smz-1 – Sperm Meiosis PDZ domain containing proteins, Caenorhabditis elegans

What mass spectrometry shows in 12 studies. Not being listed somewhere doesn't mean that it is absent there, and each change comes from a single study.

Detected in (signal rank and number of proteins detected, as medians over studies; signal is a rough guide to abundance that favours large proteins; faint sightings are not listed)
whole organism [rank 1900 of 4100 (4 studies, 1800 to 2300)]
adult worm [rank 1400 of 2100 (1 study)]
whole animal [rank 2200 of 4700 (2 studies, 970 to 3400)]
young adult [rank 2400 of 4900 (1 study)]

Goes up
200 µg/mL silica nanoparticles vs water mock control [whole 4-day-old adult Caenorhabditis elegans EG1285 unc-47p::GFP GABAergic reporter worms]: 2.1-fold (n=6)

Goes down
mobility class C vs mobility class B [single whole aged Caenorhabditis elegans worms]: 1.7-fold (n=10)
day 6 vs day 0, wild type [insoluble protein aggregates from Caenorhabditis elegans]: quantified only in wt D0 (n=3)
day 5 vs day 1 of adulthood, wild type [whole adult C. elegans worms]: 2.6-fold (n=4)
adult day 12 vs adult day 2, both control RNAi [whole adult Caenorhabditis elegans worms fed E. coli HT115]: quantified only in control day 2 (n=5)

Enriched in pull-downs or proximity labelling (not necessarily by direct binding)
UFD-3 TurboID pull-down vs no TurboID control [streptavidin pull-downs from Caenorhabditis elegans worms]: 10-fold (n=3)